Caenorhabditis elegans alh-4 Aldehyde dehydrogenase

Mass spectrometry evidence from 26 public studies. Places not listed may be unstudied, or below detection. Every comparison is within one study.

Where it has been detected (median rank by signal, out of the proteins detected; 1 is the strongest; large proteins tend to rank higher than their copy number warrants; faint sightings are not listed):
whole body (Caenorhabditis elegans with Salmonella enterica) [rank 75 of 320 (1 study)]
intestine [rank 340 of 2100 (1 study)]
young adult [rank 550 of 4900 (3 studies, 320 to 1100)]
whole animal [rank 590 of 5000 (3 studies, 590 to 620)]
whole body [rank 740 of 4700 (7 studies, 100 to 1000)]
whole organism [rank 690 of 4100 (6 studies, 390 to 1600)]
dauer larva [rank 620 of 3100 (1 study)]
L4 larva [rank 620 of 1700 (1 study)]
larva [rank 900 of 3300 (1 study)]
adult worm [rank 820 of 2100 (1 study)]
gonad [rank 1700 of 2500 (1 study)]

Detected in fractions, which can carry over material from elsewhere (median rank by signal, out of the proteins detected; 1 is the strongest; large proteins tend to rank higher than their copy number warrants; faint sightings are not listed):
whole animal, polysomes [rank 310 of 2900 (1 study)]
whole-animal lysate, insoluble fraction [rank 360 of 2700 (1 study)]
whole animal, insoluble fraction [rank 470 of 3900 (1 study)]
whole-animal lysate, soluble fraction [rank 570 of 4000 (1 study)]

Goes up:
whole day 5 adult Caenorhabditis elegans worms; rpn-6 RNAi vs empty vector RNAi: quantified only in rpn-6 RNAi (n=3)

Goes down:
whole daf-2(e1370) mutant Caenorhabditis elegans larvae; L3 larvae (exiting dauer) vs dauer larvae: 2.1x (n=3)
insoluble protein aggregates from Caenorhabditis elegans; day 6 vs day 0, wild type: 1.5x (n=3)
whole adult C. elegans worms; day 5 vs day 1 of adulthood, wild type: 1.5x (n=4)
whole adult C. elegans worms; day 15 vs day 1 of adulthood, wild type: 1.8x (n=4)

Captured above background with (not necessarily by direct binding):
streptavidin pull-downs of biotinylated proteins from whole L4/young adult Caenorhabditis elegans MP3 strain; SUTU-7::TurboID pull-down vs SEC-61.B TurboID control: 2.4x (n=3)
streptavidin pull-downs of biotinylated proteins from whole L4/young adult Caenorhabditis elegans MP3 strain; SUTU-7::TurboID pull-down in maco-1 mutant vs SEC-61.B TurboID control: 2.5x (n=3)

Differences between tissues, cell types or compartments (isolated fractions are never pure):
Caenorhabditis elegans; gonad vs intestine, single-worm tissue: 35x lower (n=6)
Caenorhabditis elegans; gonad vs intestine, tissue pooled from five worms: 26x lower (n=4)
Caenorhabditis elegans; gonad vs intestine: 14x lower (n=3)